== Caenorhabditis elegans Protein meg-2 (meg-2) ==

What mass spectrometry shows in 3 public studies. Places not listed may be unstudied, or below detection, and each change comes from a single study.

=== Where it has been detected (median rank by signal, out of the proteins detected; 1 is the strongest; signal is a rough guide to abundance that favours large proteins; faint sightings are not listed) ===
• whole animal [#3900 of 6000 (1 study)]

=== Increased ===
• 1-day-old adult Caenorhabditis elegans wild-type worms; cisplatin (300 ug/ml, 6 h) vs untreated: 1.6x (n=4)
• 1-day-old adult Caenorhabditis elegans sek-1 mutant worms; cisplatin (300 ug/ml, 6 h) vs untreated, in sek-1 mutants: 1.7x (n=4)

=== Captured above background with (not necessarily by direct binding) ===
• anti-GFP pull-downs from embryos of Caenorhabditis elegans; MEG-1::GFP pull-down vs untagged N2 control: 68x (n=2)